## Aurora kinase (I79_007850) in Cricetulus griseus [G3HBL6]

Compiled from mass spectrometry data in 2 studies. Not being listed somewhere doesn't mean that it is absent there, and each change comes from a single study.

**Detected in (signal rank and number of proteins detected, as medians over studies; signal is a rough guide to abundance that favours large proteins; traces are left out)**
CHO-K1 cells — rank 1900 of 5500 (1 study)
CHO-K1GS cells — rank 2500 of 4700 (1 study)

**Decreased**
stationary phase (168 h) vs exponential growth phase (96 h), in non-antibody-producing CHO-K1GS cells grown in shake-flask culture: 2.6-fold (n=4)